Caenorhabditis elegans Mediator of RNA polymerase II transcription subunit 6 (mdt-6)

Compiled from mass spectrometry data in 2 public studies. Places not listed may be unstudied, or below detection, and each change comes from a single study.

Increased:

whole Caenorhabditis elegans worms; ufd-3 mutant vs wild type: 1.8x (n=3)

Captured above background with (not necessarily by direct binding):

streptavidin pull-downs of biotinylated proteins from whole Caenorhabditis elegans animals; DAF-16::TurboID pull-down vs control line pull-down, wild-type background: quantified only in DAF-16 wild type (n=3)
streptavidin pull-downs of biotinylated proteins from whole Caenorhabditis elegans animals; DAF-16::TurboID pull-down in daf-2(e1370) vs control line pull-down: quantified only in DAF-16 daf-2 (n=3)